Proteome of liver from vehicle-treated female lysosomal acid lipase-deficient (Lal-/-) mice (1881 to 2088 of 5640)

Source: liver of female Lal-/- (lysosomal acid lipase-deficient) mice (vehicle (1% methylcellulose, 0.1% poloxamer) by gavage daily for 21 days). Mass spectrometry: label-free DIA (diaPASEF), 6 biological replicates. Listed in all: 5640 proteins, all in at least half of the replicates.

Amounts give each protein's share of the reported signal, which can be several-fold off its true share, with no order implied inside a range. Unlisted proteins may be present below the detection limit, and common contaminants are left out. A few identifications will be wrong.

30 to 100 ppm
symbol	accession
Abcd2	Q61285
Abi1	Q8CBW3
Abr	Q5SSL4
Ace	P09470
Aga	Q64191
Agpat2	Q8K3K7
Aif1	O70200
Ak4	Q9WUR9
Akt1	P31750
Aldh16a1	Q571I9
Ank3	G5E8K5
Aox1	O54754
Apoa2	P09813
Apoc1	P34928
Arhgap17	Q3UIA2
Arl2	Q9D0J4
Atg5	Q99J83
Atl2	Q6PA06
Atp13a1	Q9EPE9
Bag3	Q9JLV1
Bcap29	Q61334
Btf3l4	Q9CQH7
Ca5a	P23589
Carhsp1	Q9CR86
Ccdc93	Q7TQK5
Ccs	Q9WU84
Chmp1a	Q921W0
Chmp3	Q9CQ10
Ckap5	A2AGT5
Clint1	Q99KN9
Copg2	Q9QXK3
Cops4	O88544
Cops5	O35864
Cpsf6	Q6NVF9
Creld2	Q9CYA0
Crip1	P63254
Cryl1	Q99KP3
Csrp2	P97314
Ctbp1	O88712
Cyp20a1	Q8BKE6
Cyp2j5	O54749
Czib	Q8BHG2
Dazap1	Q9JII5
Dctn2	Q99KJ8
Dctn3	Q9Z0Y1
Ddx39a	Q8VDW0
Dek	Q7TNV0
Dhrs7b	Q99J47
Diaph1	O08808
Dlg1	Q811D0
Dock10	Q8BZN6
Dync1li2	Q6PDL0
Eif2b1	Q99LC8
Eif4g2	Q62448
Elane	Q3UP87
Elob	P62869
Endod1	Q8C522
Eno2	P17183
Enoph1	Q8BGB7
Eppk1	Q8R0W0
Eps15	P42567
Erg28	Q9ERY9
Ero1a	Q8R180
Exoc7	O35250
Fbn1	Q61554
Fkbp1a	P26883
Fkbp8	O35465
Gaa	P70699
Galnt1	O08912
Gar1	Q9CY66
Gde1	Q9JL56
Gfm1	Q8K0D5
Ghitm	Q91VC9
Gldc	Q91W43
Gls2	Q571F8
Gyg1	Q9R062
H2ac21	Q64522
Hacd3	Q8K2C9
Hck	P08103
Hgsnat	Q3UDW8
Hmbs	P22907
Hmgb3	O54879
Hnmt	Q91VF2
Hnrnpul1	Q8VDM6
Hpgds	Q9JHF7
Hsd17b2	P51658
Hsph1	Q61699
Htra2	Q9JIY5
Iars2	Q8BIJ6
Ido2	Q8R0V5
Idua	P48441
Ifi35	Q9D8C4
Il1r1	P13504
Isyna1	Q9JHU9
Itpr1	P11881
Itpr2	Q9Z329
Kif1b	Q60575
Kif3b	Q61771
Lamc1	P02468
Lancl1	O89112
Ldah	Q8BVA5
Lpp	Q8BFW7
Lsm4	Q9QXA5
Lyrm4	Q8K215
M6pr	P24668
Macf1	Q9QXZ0
Macrod1	Q922B1
Man2c1	Q91W89
Map2k1	P31938
Mapkapk2	P49138
Marcksl1	P28667
Matr3	Q8K310
Mbnl2	Q8C181
Mia3	Q8BI84
Mrpl16	Q99N93
Mrpl21	Q9D1N9
Mrps23	Q8VE22
Ncln	Q8VCM8
Ncstn	P57716
Ndufaf2	Q59J78
Nid1	P10493
Nit1	Q8VDK1
Noc4l	Q8BHY2
Nt5c2	Q3V1L4
Parp9	Q8CAS9
Parvb	Q9ES46
Pcmt1	P23506
Pdcd10	Q8VE70
Pdhx	Q8BKZ9
Pex14	Q9R0A0
Pf4	Q9Z126
Phyh	O35386
Pitrm1	Q8K411
Pkn1	P70268
Pm20d1	Q8C165
Pmpca	Q9DC61
Pnn	O35691
Ppm1b	P36993
Ppp2r2a	Q6P1F6
Ppp2r5e	Q61151
Ppp3ca	P63328
Prg2	Q61878
Ptgr3	Q8BGC4
Pycr3	Q9DCC4
Rab27a	Q9ERI2
Rabggta	Q9JHK4
Rabggtb	P53612
Rai14	Q9EP71
Rbbp9	O88851
Rbm8a	Q9CWZ3
Rcn3	Q8BH97
Rer1	Q9CQU3
RtcA	Q9D7H3
Rtn1	Q8K0T0
Rufy1	Q8BIJ7
Scfd1	Q8BRF7
Scly	Q9JLI6
Sdhc	Q9CZB0
Set	Q9EQU5
Sf1	Q64213
Sh3kbp1	Q8R550
Sh3pxd2b	A2AAY5
Shtn1	Q8K2Q9
Sidt2	Q8CIF6
Siglec1	Q62230
Slc16a7	O70451
Slc27a1	Q60714
Slc35b2	Q91ZN5
Smarca5	Q91ZW3
Smarcc2	Q6PDG5
Smc1a	Q9CU62
Snrnp70	Q62376
Snrpa1	P57784
Snrpb2	Q9CQI7
Snx1	Q9WV80
Srp68	Q8BMA6
Srrt	Q99MR6
Srsf2	Q62093
Srsf5	O35326
Stoml2	Q99JB2
Stxbp2	Q64324
Tbc1d9b	Q5SVR0
Tbcb	Q9D1E6
Tfam	P40630
Thrap3	Q569Z6
Tmed2	Q9R0Q3
Tmed4	Q8R1V4
Tmx2	Q9D710
Tnc	Q80YX1
Tom1	O88746
Top2b	Q64511
Tp53rkb	Q99PW4
Trappc1	Q5NCF2
Tstd3	Q9D0B5
Txnrd2	Q9JLT4
U2surp	Q6NV83
Ubfd1	Q78JW9
Ubqln1	Q8R317
Upb1	Q8VC97
Usp15	Q8R5H1
Vps11	Q91W86
Vps29	Q9QZ88
Vrk1	Q80X41
Vti1b	O88384
Wasf2	Q8BH43
Wasl	Q91YD9
Yars1	Q91WQ3
Zzef1	Q5SSH7